== Neurospora crassa Ornithine carbamoyltransferase, mitochondrial (arg-12) [Q1K5I2] ==

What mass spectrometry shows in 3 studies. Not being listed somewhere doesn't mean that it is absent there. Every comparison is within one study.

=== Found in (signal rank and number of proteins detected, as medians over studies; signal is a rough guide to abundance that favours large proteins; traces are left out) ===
  cultured cells [#300 of 3200 (2 studies, 160 to 440)]
  mycelium [#580 of 3600 (1 study)]
  conidia [#1300 of 3600 (1 study)]